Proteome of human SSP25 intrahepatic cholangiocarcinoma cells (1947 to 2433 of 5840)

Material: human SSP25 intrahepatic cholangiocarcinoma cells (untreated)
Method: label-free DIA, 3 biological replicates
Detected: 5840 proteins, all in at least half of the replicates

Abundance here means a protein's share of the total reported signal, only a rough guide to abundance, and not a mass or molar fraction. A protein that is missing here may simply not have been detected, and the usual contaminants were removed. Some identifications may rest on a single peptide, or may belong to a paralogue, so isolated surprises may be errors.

Gene	Description	Amount (ppm)
PCM1	Pericentriolar material 1 protein	87
UNC45A	Protein unc-45 homolog A	87
DNAJC3	DnaJ homolog subfamily C member 3	87
PRPSAP1	Phosphoribosyl pyrophosphate synthase-associated protein 1	87
NOP16	Nucleolar protein 16	87
TOMM22	Mitochondrial import receptor subunit TOM22 homolog	87
CYP1B1	Cytochrome P450 1B1	87
TMED8	Protein TMED8	87
BAG2	BAG family molecular chaperone regulator 2	87
MYCBP	c-Myc-binding protein	87
SLC25A19	Mitochondrial thiamine pyrophosphate carrier	87
NTMT1	N-terminal Xaa-Pro-Lys N-methyltransferase 1	87
PDHA1	Pyruvate dehydrogenase E1 component subunit alpha, somatic form, mitochondrial	87
LAMTOR5	Ragulator complex protein LAMTOR5	87
AP1M1	AP-1 complex subunit mu-1	87
KDM1A	Lysine-specific histone demethylase 1A	87
RAI14	Ankycorbin	87
UBXN4	UBX domain-containing protein 4	87
SRRT	Serrate RNA effector molecule homolog	87
WDR36	WD repeat-containing protein 36	87
NKIRAS2	NF-kappa-B inhibitor-interacting Ras-like protein 2	87
PAIP1	Polyadenylate-binding protein-interacting protein 1	87
HKDC1	Hexokinase HKDC1	87
TNFAIP2	Tumor necrosis factor alpha-induced protein 2	86
LOXL2	Lysyl oxidase homolog 2	86
MRPL38	Large ribosomal subunit protein mL38	86
PRP4K	Serine/threonine-protein kinase PRP4 homolog	86
SERPINE1	Plasminogen activator inhibitor 1	86
VPS52	Vacuolar protein sorting-associated protein 52 homolog	86
FAM168A	Protein FAM168A	86
LMAN2	Vesicular integral-membrane protein VIP36	86
PRRC2C	Protein PRRC2C	86
CHMP5	Charged multivesicular body protein 5	86
SAMM50	Sorting and assembly machinery component 50 homolog	86
FOXP1	Forkhead box protein P1	86
CALCOCO2	Calcium-binding and coiled-coil domain-containing protein 2	86
THOC2	THO complex subunit 2	86
GATAD2A	Transcriptional repressor p66-alpha	86
DAP	Death-associated protein 1	86
CPNE3	Copine-3	86
QSOX2	Sulfhydryl oxidase 2	86
PURB	Transcriptional regulator protein Pur-beta	86
SSR4	Translocon-associated protein subunit delta	86
AIMP1	Aminoacyl tRNA synthase complex-interacting multifunctional protein 1	86
DYNC1I2	Cytoplasmic dynein 1 intermediate chain 2	86
TRIP6	Thyroid receptor-interacting protein 6	86
BCAT1	Branched-chain-amino-acid aminotransferase, cytosolic	86
C12orf57	Protein C10	86
EXOSC9	Exosome complex component RRP45	86
ACSL5	Long-chain-fatty-acid--CoA ligase 5	85
UTP18	U3 small nucleolar RNA-associated protein 18 homolog	85
PRDM15	PR domain zinc finger protein 15	85
MORC2	ATPase MORC2	85
GBA1	Lysosomal acid glucosylceramidase	85
GOLPH3L	Golgi phosphoprotein 3-like	85
KMT2A	Histone-lysine N-methyltransferase 2A	85
TOM1	Target of Myb1 membrane trafficking protein	85
CISD2	CDGSH iron-sulfur domain-containing protein 2	85
PRRC1	Protein PRRC1	85
BCKDHB	2-oxoisovalerate dehydrogenase subunit beta, mitochondrial	85
COG1	Conserved oligomeric Golgi complex subunit 1	85
MKI67	Proliferation marker protein Ki-67	85
TARS2	Threonine--tRNA ligase, mitochondrial	85
CTBP1	C-terminal-binding protein 1	85
POP7	Ribonuclease P protein subunit p20	85
OSBP	Oxysterol-binding protein 1	85
PTPRA	Receptor-type tyrosine-protein phosphatase alpha	85
AVEN	Cell death regulator Aven	85
PEF1	Peflin	85
NDUFS7	NADH dehydrogenase [ubiquinone] iron-sulfur protein 7, mitochondrial	85
MTA2	Metastasis-associated protein MTA2	85
DDX52	Probable ATP-dependent RNA helicase DDX52	85
PDLIM7	PDZ and LIM domain protein 7	85
WASHC3	WASH complex subunit 3	85
MRTO4	mRNA turnover protein 4 homolog	85
ZNHIT3	Zinc finger HIT domain-containing protein 3	85
APCDD1L	Protein APCDD1-like	85
FAM118B	Protein FAM118B	84
PELO	Protein pelota homolog	84
TMED5	Transmembrane emp24 domain-containing protein 5	84
AK6	Adenylate kinase isoenzyme 6	84
ACOT1	Acyl-coenzyme A thioesterase 1	84
PEG10	Retrotransposon-derived protein PEG10	84
TK2	Thymidine kinase 2, mitochondrial	84
PDK1	[Pyruvate dehydrogenase (acetyl-transferring)] kinase isozyme 1, mitochondrial	84
EIF2AK2	Interferon-induced, double-stranded RNA-activated protein kinase	84
HS1BP3	HCLS1-binding protein 3	84
PRPSAP2	Phosphoribosyl pyrophosphate synthase-associated protein 2	84
PPIL4	Peptidyl-prolyl cis-trans isomerase-like 4	84
LUC7L2	Putative RNA-binding protein Luc7-like 2	84
SH3BP4	SH3 domain-binding protein 4	84
FAM50A	Protein FAM50A	84
C8orf82	UPF0598 protein C8orf82	84
VPS37A	Vacuolar protein sorting-associated protein 37A	84
DCTN1	Dynactin subunit 1	84
S100A6	Protein S100-A6	84
WDR43	WD repeat-containing protein 43	84
BRD4	Bromodomain-containing protein 4	84
ACADM	Medium-chain specific acyl-CoA dehydrogenase, mitochondrial	84
RFT1	Man(5)GlcNAc(2)-PP-dolichol translocation protein RFT1	83
ATL3	Atlastin-3	83
SNX33	Sorting nexin-33	83
CPSF7	Cleavage and polyadenylation specificity factor subunit 7	83
GPS1	COP9 signalosome complex subunit 1	83
DNTTIP2	Deoxynucleotidyltransferase terminal-interacting protein 2	83
MRPL37	Large ribosomal subunit protein mL37	83
ERLIN1	Erlin-1	83
SPR	Sepiapterin reductase	83
TARBP2	RISC-loading complex subunit TARBP2	83
RABL6	Rab-like protein 6	83
KIF2A	Kinesin-like protein	83
COA3	Cytochrome c oxidase assembly factor 3 homolog, mitochondrial	83
CSNK2A1	Casein kinase II subunit alpha	83
GNE	Bifunctional UDP-N-acetylglucosamine 2-epimerase/N-acetylmannosamine kinase	83
GUK1	Guanylate kinase	83
UBE2F	NEDD8-conjugating enzyme UBE2F	83
TFPI	Tissue factor pathway inhibitor	83
KIF16B	Kinesin-like protein KIF16B	83
RBM42	RNA-binding protein 42	83
PDPR	Pyruvate dehydrogenase phosphatase regulatory subunit, mitochondrial	83
ELMO2	Engulfment and cell motility protein 2	83
VCPIP1	Deubiquitinating protein VCPIP1	83
DNAJC8	DnaJ homolog subfamily C member 8	82
RAB1C	Putative Ras-related protein Rab-1C	82
GNG12	Guanine nucleotide-binding protein G(I)/G(S)/G(O) subunit gamma-12	82
RRP7A	Ribosomal RNA-processing protein 7 homolog A	82
MPV17	Mitochondrial inner membrane protein Mpv17	82
MTX1	Metaxin-1	82
POLD1	DNA polymerase delta catalytic subunit	82
DNM1	Dynamin-1	82
PPP2R1B	Serine/threonine-protein phosphatase 2A 65 kDa regulatory subunit A beta isoform	82
STON2	Stonin-2	82
PATL1	Protein PAT1 homolog 1	82
NFKB1	Nuclear factor NF-kappa-B p105 subunit	82
LTA4H	Leukotriene A-4 hydrolase	82
DNM2	Dynamin-2	82
MPDU1	Mannose-P-dolichol utilization defect 1 protein	82
PTBP2	Polypyrimidine tract-binding protein 2	82
NUCB2	Nucleobindin-2	82
IDH3G	Isocitrate dehydrogenase [NAD] subunit gamma, mitochondrial	82
MRPS26	Small ribosomal subunit protein mS26	82
SEMA3C	Semaphorin-3C	82
SMARCC2	SWI/SNF complex subunit SMARCC2	82
CHMP1A	Charged multivesicular body protein 1a	82
UBAP1	Ubiquitin-associated protein 1	82
CPSF2	Cleavage and polyadenylation specificity factor subunit 2	82
MROH8	Protein MROH8	82
IFITM3	Interferon-induced transmembrane protein 3	82
SDHAF2	Succinate dehydrogenase assembly factor 2, mitochondrial	82
DYNC1LI1	Cytoplasmic dynein 1 light intermediate chain 1	82
ADD1	Alpha-adducin	82
ERBIN	Erbin	82
SORD	Sorbitol dehydrogenase	82
MGST3	Glutathione S-transferase 3, mitochondrial	81
SRR	Serine racemase	81
SMN1	Survival motor neuron protein	81
MFF	Mitochondrial fission factor	81
OCIAD1	OCIA domain-containing protein 1	81
CMTR1	Cap-specific mRNA (nucleoside-2'-O-)-methyltransferase 1	81
TP53	Cellular tumor antigen p53	81
NCSTN	Nicastrin	81
CST3	Cystatin-C	81
STEEP1	STING ER exit protein	81
MTCL2	Microtubule cross-linking factor 2	81
MTOR	Serine/threonine-protein kinase mTOR	81
ECE1	Endothelin-converting enzyme 1	81
ZUP1	Zinc finger-containing ubiquitin peptidase 1	81
KANK2	KN motif and ankyrin repeat domain-containing protein 2	81
HAUS6	HAUS augmin-like complex subunit 6	81
SRPRB	Signal recognition particle receptor subunit beta	81
GCSH	Glycine cleavage system H protein, mitochondrial	81
COX7C	Cytochrome c oxidase subunit 7C, mitochondrial	81
HIBCH	3-hydroxyisobutyryl-CoA hydrolase, mitochondrial	81
BMP2K	BMP-2-inducible protein kinase	80
UGT1A10	UDP-glucuronosyltransferase 1A10	80
GSS	Glutathione synthetase	80
XPNPEP3	Xaa-Pro aminopeptidase 3	80
CTPS2	CTP synthase 2	80
ACSL1	Long-chain-fatty-acid--CoA ligase 1	80
FLOT2	Flotillin-2	80
PARP4	Protein mono-ADP-ribosyltransferase PARP4	80
DDA1	DET1- and DDB1-associated protein 1	80
ENY2	Transcription and mRNA export factor ENY2	80
PTPN12	Tyrosine-protein phosphatase non-receptor type 12	80
CIAPIN1	Anamorsin	80
PROCR	Endothelial protein C receptor	80
KRI1	Protein KRI1 homolog	80
YTHDF2	YTH domain-containing family protein 2	80
GLMN	Glomulin	80
SEC23A	Protein transport protein Sec23A	80
MTRR	Methionine synthase reductase	79
CDC42SE1	CDC42 small effector protein 1	79
GTF2E2	Transcription initiation factor IIE subunit beta	79
FMR1	Synaptic functional regulator FMR1	79
CDKAL1	Threonylcarbamoyladenosine tRNA methylthiotransferase	79
NIT1	Deaminated glutathione amidase	79
ELOA	Elongin-A	79
CRKL	Crk-like protein	79
ZW10	Centromere/kinetochore protein zw10 homolog	79
CES1	Liver carboxylesterase 1	79
GIT1	ARF GTPase-activating protein GIT1	79
OPTN	Optineurin	79
UFC1	Ubiquitin-fold modifier-conjugating enzyme 1	79
IDE	Insulin-degrading enzyme	79
SAE1	SUMO-activating enzyme subunit 1	79
PLXNB2	Plexin-B2	79
CKS2	Cyclin-dependent kinases regulatory subunit 2	79
STIM1	Stromal interaction molecule 1	79
GPS2	G protein pathway suppressor 2	79
COMMD9	COMM domain-containing protein 9	79
ITGA2	Integrin alpha-2	79
SUPT7L	STAGA complex 65 subunit gamma	79
NFKB2	Nuclear factor NF-kappa-B p100 subunit	78
VRK2	Serine/threonine-protein kinase VRK2	78
FAM3C	Protein FAM3C	78
RING1	E3 ubiquitin-protein ligase RING1	78
DNAJC1	DnaJ homolog subfamily C member 1	78
GTF3C1	General transcription factor 3C polypeptide 1	78
RNF181	E3 ubiquitin-protein ligase RNF181	78
REM2	GTP-binding protein REM 2	78
MYEF2	Myelin expression factor 2	78
TRA2B	Transformer-2 protein homolog beta	78
COL12A1	Collagen alpha-1(XII) chain	78
RABIF	Guanine nucleotide exchange factor MSS4	78
DPCD	Protein DPCD	78
SPECC1L	Cytospin-A	78
GNAI3	Guanine nucleotide-binding protein G(i) subunit alpha-3	78
KCNAB2	Voltage-gated potassium channel subunit beta-2	78
UTRN	Utrophin	78
KRR1	KRR1 small subunit processome component homolog	78
EXOC7	Exocyst complex component 7	78
MT1X	Metallothionein-1X	77
ELOVL1	Very long chain fatty acid elongase 1	77
RCN1	Reticulocalbin-1	77
CDC23	Cell division cycle protein 23 homolog	77
LMNB2	Lamin-B2	77
RPP21	Ribonuclease P protein subunit p21	77
CCZ1B/CCZ1	Vacuolar fusion protein CCZ1 homolog B	77
PACSIN2	Protein kinase C and casein kinase substrate in neurons protein 2	77
ATF1	Cyclic AMP-dependent transcription factor ATF-1	77
ANKHD1	Ankyrin repeat and KH domain-containing protein 1	77
ISOC1	Isochorismatase domain-containing protein 1	77
LSS	Lanosterol synthase	77
UBQLN4	Ubiquilin-4	77
TAOK3	Serine/threonine-protein kinase TAO3	77
CIAO2A	Cytosolic iron-sulfur assembly component 2A	77
GATD3	Glutamine amidotransferase-like class 1 domain-containing protein 3, mitochondrial	77
SPG11	Spatacsin	77
DNMT1	DNA (cytosine-5)-methyltransferase 1	77
PITRM1	Presequence protease, mitochondrial	77
ITPRID1	Protein ITPRID1	77
RRP15	RRP15-like protein	77
ACIN1	Apoptotic chromatin condensation inducer in the nucleus	77
GNL1	Guanine nucleotide-binding protein-like 1	77
CLINT1	Clathrin interactor 1	77
ATG2B	Autophagy-related protein 2 homolog B	77
MGST1	Microsomal glutathione S-transferase 1	76
CUTC	Copper homeostasis protein cutC homolog	76
TIMM50	Mitochondrial import inner membrane translocase subunit TIM50	76
SUPT6H	Transcription elongation factor SPT6	76
SETD7	Histone-lysine N-methyltransferase SETD7	76
ASF1A	Histone chaperone ASF1A	76
SFSWAP	Splicing factor, suppressor of white-apricot homolog	76
RBM26	RNA-binding protein 26	76
RAB32	Ras-related protein Rab-32	76
FAM91A1	Protein FAM91A1	76
MIA3	Transport and Golgi organization protein 1 homolog	76
PAPSS1	Bifunctional 3'-phosphoadenosine 5'-phosphosulfate synthase 1	76
FRMD6	FERM domain-containing protein 6	76
SET	Protein SET	76
SEC11A	Signal peptidase complex catalytic subunit SEC11A	76
OPA3	Optic atrophy 3 protein	76
MRPL3	Large ribosomal subunit protein uL3m	76
RAVER1	Ribonucleoprotein PTB-binding 1	76
SMIM12	Small integral membrane protein 12	76
TM9SF4	Transmembrane 9 superfamily member 4	76
FBXL8	F-box/LRR-repeat protein 8	76
IGBP1	Immunoglobulin-binding protein 1	76
SPINDOC	Spindlin interactor and repressor of chromatin-binding protein	76
FTSJ1	tRNA (cytidine(32)/guanosine(34)-2'-O)-methyltransferase	76
CC2D1A	Coiled-coil and C2 domain-containing protein 1A	76
TPM1	Tropomyosin alpha-1 chain	76
RAB21	Ras-related protein Rab-21	76
ARFGAP1	ADP-ribosylation factor GTPase-activating protein 1	75
KPNA4	Importin subunit alpha-3	75
SPC25	Kinetochore protein Spc25	75
NAPG	Gamma-soluble NSF attachment protein	75
PLCG1	1-phosphatidylinositol 4,5-bisphosphate phosphodiesterase gamma-1	75
RBM6	RNA-binding protein 6	75
THUMPD1	THUMP domain-containing protein 1	75
SLTM	SAFB-like transcription modulator	75
GNG5	Guanine nucleotide-binding protein G(I)/G(S)/G(O) subunit gamma-5	75
MAGED2	Melanoma-associated antigen D2	75
NOP14	Nucleolar protein 14	75
TOMM5	Mitochondrial import receptor subunit TOM5 homolog	75
MRPS30	Large ribosomal subunit protein mL65	75
POLR2I	DNA-directed RNA polymerase II subunit RPB9	75
CDC5L	Cell division cycle 5-like protein	75
RMDN1	Regulator of microtubule dynamics protein 1	75
NCBP2	Nuclear cap-binding protein subunit 2	75
PPWD1	Peptidylprolyl isomerase domain and WD repeat-containing protein 1	75
AHSA1	Activator of 90 kDa heat shock protein ATPase homolog 1	75
AKAP8L	A-kinase anchor protein 8-like	75
BCKDHA	2-oxoisovalerate dehydrogenase subunit alpha, mitochondrial	75
SARS2	Serine--tRNA ligase, mitochondrial	75
ARMC6	Armadillo repeat-containing protein 6	75
LTV1	Protein LTV1 homolog	75
AHCYL1	S-adenosylhomocysteine hydrolase-like protein 1	75
COG8	Component of oligomeric Golgi complex 8	75
LUC7L	Putative RNA-binding protein Luc7-like 1	75
SHTN1	Shootin-1	75
UBE4B	Ubiquitin conjugation factor E4 B	75
USP13	Ubiquitin carboxyl-terminal hydrolase 13	75
GTF3C4	General transcription factor 3C polypeptide 4	75
COG4	Conserved oligomeric Golgi complex subunit 4	75
RAB27B/RAB27A	Ras-related protein Rab-27B	75
LIN7C	Protein lin-7 homolog C	74
PEA15	Astrocytic phosphoprotein PEA-15	74
MRC2	C-type mannose receptor 2	74
TUBGCP2	Gamma-tubulin complex component 2	74
APOO	MICOS complex subunit MIC26	74
WASL	Actin nucleation-promoting factor WASL	74
PLCB3	1-phosphatidylinositol 4,5-bisphosphate phosphodiesterase beta-3	74
COX7A2	Cytochrome c oxidase subunit 7A2, mitochondrial	74
SCOC	Short coiled-coil protein	74
FMNL3	Formin-like protein 3	74
HPCAL1/HPCA	Hippocalcin-like protein 1	74
CMBL	Carboxymethylenebutenolidase homolog	74
AACS	Acetoacetyl-CoA synthetase	74
SPECC1	Cytospin-B	74
NECAP2	Adaptin ear-binding coat-associated protein 2	74
AP3M1	AP-3 complex subunit mu-1	74
INCENP	Inner centromere protein	74
CSNK2A2	Casein kinase II subunit alpha'	74
PCYT1A	Choline-phosphate cytidylyltransferase A	74
TCEAL6/TCEAL3	Transcription elongation factor A protein-like 6	74
ARFIP1	Arfaptin-1	74
RAB11FIP5	Rab11 family-interacting protein 5	74
UQCRH	Cytochrome b-c1 complex subunit 6, mitochondrial	74
EXOSC1	Exosome complex component CSL4	74
ACBD5	Acyl-CoA-binding domain-containing protein 5	74
ARHGAP29	Rho GTPase-activating protein 29	74
SCARB2	Lysosome membrane protein 2	74
BCCIP	BRCA2 and CDKN1A-interacting protein	74
PSMB8	Proteasome subunit beta type-8	74
MYADM	Myeloid-associated differentiation marker	74
SIRT2	NAD-dependent protein deacetylase sirtuin-2	74
CHMP4B	Charged multivesicular body protein 4b	74
HNRNPLL	Heterogeneous nuclear ribonucleoprotein L-like	74
SEC61G	Protein transport protein Sec61 subunit gamma	74
POLD2	DNA polymerase delta subunit 2	73
MINPP1	Multiple inositol polyphosphate phosphatase 1	73
ITGAX	Integrin alpha-X	73
PNPO	Pyridoxine-5'-phosphate oxidase	73
CIP2A	Protein CIP2A	73
UNC119	Protein unc-119 homolog A	73
PRPF40A	Pre-mRNA-processing factor 40 homolog A	73
HYPK	Huntingtin-interacting protein K	73
UBA3	NEDD8-activating enzyme E1 catalytic subunit	73
PI4KB	Phosphatidylinositol 4-kinase beta	73
MRPL49	Large ribosomal subunit protein mL49	73
FLAD1	FAD synthase	73
DDX24	ATP-dependent RNA helicase DDX24	73
COMMD3	COMM domain-containing protein 3	73
ARSA	Arylsulfatase A	73
NOL7	U3 small nucleolar RNA-associated protein NOL7	73
PPIL1	Peptidyl-prolyl cis-trans isomerase-like 1	73
DOCK7	Dedicator of cytokinesis protein 7	73
PMVK	Phosphomevalonate kinase	73
STRN3	Striatin-3	73
ZWINT	Outer kinetochore KNL1 complex subunit ZWINT	73
GBF1	Golgi-specific brefeldin A-resistance guanine nucleotide exchange factor 1	73
FKBP14	Peptidyl-prolyl cis-trans isomerase FKBP14	73
ITGB4	Integrin beta-4	73
STX16	Syntaxin-16	73
CHMP1B	Charged multivesicular body protein 1b	73
TBCE	Tubulin-specific chaperone E	73
ZPR1	Zinc finger protein ZPR1	73
IPO8	Importin-8	73
GPX8	Probable glutathione peroxidase 8	73
SLC9A6	Sodium/hydrogen exchanger 6	73
SNX17	Sorting nexin-17	73
SLFN5	Schlafen family member 5	73
MAPK14	Mitogen-activated protein kinase 14	72
HMBS	Porphobilinogen deaminase	72
PNO1	RNA-binding protein PNO1	72
PRMT1	Protein arginine N-methyltransferase 1	72
SLC2A6	Solute carrier family 2, facilitated glucose transporter member 6	72
MRPL9	Large ribosomal subunit protein bL9m	72
PRRC2B	Protein PRRC2B	72
RNPS1	RNA-binding protein with serine-rich domain 1	72
ZFR	Zinc finger RNA-binding protein	72
DMAP1	DNA methyltransferase 1-associated protein 1	72
PDLIM4	PDZ and LIM domain protein 4	72
CRNKL1	Crooked neck-like protein 1	72
MVD	Diphosphomevalonate decarboxylase	72
HCCS	Holocytochrome c-type synthase	72
RAB3GAP2	Rab3 GTPase-activating protein non-catalytic subunit	72
DERA	Deoxyribose-phosphate aldolase	72
RBM12B	RNA-binding protein 12B	72
RFX1	MHC class II regulatory factor RFX1	72
RPP30	Ribonuclease P protein subunit p30	72
GOT2	Aspartate aminotransferase, mitochondrial	72
GALK1	Galactokinase	72
ALDH1A3	Retinaldehyde dehydrogenase 3	72
TUBGCP3	Gamma-tubulin complex component 3	72
PDK3	[Pyruvate dehydrogenase (acetyl-transferring)] kinase isozyme 3, mitochondrial	72
UTP20	Small subunit processome component 20 homolog	72
AP3D1	AP-3 complex subunit delta-1	72
METTL9	Protein-L-histidine N-pros-methyltransferase	72
RRP1	Ribosomal RNA processing protein 1 homolog A	72
NOL6	Nucleolar protein 6	72
SUN1	SUN domain-containing protein 1	72
ABHD16A	Phosphatidylserine lipase ABHD16A	72
CDK13	Cyclin-dependent kinase 13	71
NUP205	Nuclear pore complex protein Nup205	71
SMAD2	Mothers against decapentaplegic homolog 2	71
LARP4	La-related protein 4	71
ICAM1	Intercellular adhesion molecule 1	71
LAPTM4A	Lysosomal-associated transmembrane protein 4A	71
SYAP1	Synapse-associated protein 1	71
RBM34	RNA-binding protein 34	71
NCKAP1	Nck-associated protein 1	71
INTS1	Integrator complex subunit 1	71
ABR	Active breakpoint cluster region-related protein	71
ME1	NADP-dependent malic enzyme	71
MAPK10	Mitogen-activated protein kinase	71
SP100	Nuclear autoantigen Sp-100	71
USP11	Ubiquitin carboxyl-terminal hydrolase 11	71
PITHD1	PITH domain-containing protein 1	71
GLT8D1	Glycosyltransferase 8 domain-containing protein 1	71
TBRG4	FAST kinase domain-containing protein 4	71
DCK	Deoxycytidine kinase	71
SLC7A1	High affinity cationic amino acid transporter 1	71
LZTFL1	Leucine zipper transcription factor-like protein 1	71
OSBPL3	Oxysterol-binding protein-related protein 3	71
DCAF7	DDB1- and CUL4-associated factor 7	71
DUSP23	Dual specificity protein phosphatase 23	71
TAB1	TGF-beta-activated kinase 1 and MAP3K7-binding protein 1	71
ARID1A	AT-rich interactive domain-containing protein 1A	71
CSTF1	Cleavage stimulation factor subunit 1	71
PRPF18	Pre-mRNA-splicing factor 18	71
NFIC	Nuclear factor 1 C-type	71
LPP	Lipoma-preferred partner	71
PTGES2	Prostaglandin E synthase 2	71
ADI1	Acireductone dioxygenase	70
SNUPN	Snurportin-1	70
TLE1	Transducin-like enhancer protein 1	70
RRP1B	Ribosomal RNA processing protein 1 homolog B	70
POLR3F	DNA-directed RNA polymerase III subunit RPC6	70
RCN2	Reticulocalbin-2	70
HTATSF1	17S U2 SnRNP complex component HTATSF1	70
EIF5A2	Eukaryotic translation initiation factor 5A-2	70
SUGT1	Protein SGT1 homolog	70
RECQL	ATP-dependent DNA helicase Q1	70
B4GALT1	Beta-1,4-galactosyltransferase 1	70
ARFGAP2	ADP-ribosylation factor GTPase-activating protein 2	70
EPB41L1	Band 4.1-like protein 1	70
ATXN2	Ataxin-2	70
UCK2	Uridine-cytidine kinase 2	70
ASB6	Ankyrin repeat and SOCS box protein 6	70
PLPBP	Pyridoxal phosphate homeostasis protein	70
PTPN11	Tyrosine-protein phosphatase non-receptor type 11	70
RIOK3	Serine/threonine-protein kinase RIO3	70
DEPTOR	DEP domain-containing mTOR-interacting protein	70
MPHOSPH10	U3 small nucleolar ribonucleoprotein protein MPP10	70
RBM10	RNA-binding protein 10	70
SEC61A1	Protein transport protein Sec61 subunit alpha isoform 1	70
SEC24D	Protein transport protein Sec24D	70
ZC3H4	Zinc finger CCCH domain-containing protein 4	70
ABLIM3	Actin-binding LIM protein 3	70
SNRNP27	U4/U6.U5 small nuclear ribonucleoprotein 27 kDa protein	70
RBPJ	Recombining binding protein suppressor of hairless	70
ARHGEF2	Rho guanine nucleotide exchange factor 2	70
SART1	U4/U6.U5 tri-snRNP-associated protein 1	70
ING5	Inhibitor of growth protein 5	70
EMC3	ER membrane protein complex subunit 3	70
ACOT8	Acyl-coenzyme A thioesterase 8	70
WNK2	Serine/threonine-protein kinase WNK2	70
KANK3	KN motif and ankyrin repeat domain-containing protein 3	70
GSTM3	Glutathione S-transferase Mu 3	70
NUP188	Nucleoporin NUP188	70
KDM3B	Lysine-specific demethylase 3B	70
ARPC1A	Actin-related protein 2/3 complex subunit 1A	70
ITGA6	Integrin alpha-6	70
DYNC1LI2	Cytoplasmic dynein 1 light intermediate chain 2	70
C1GALT1C1	C1GALT1-specific chaperone 1	69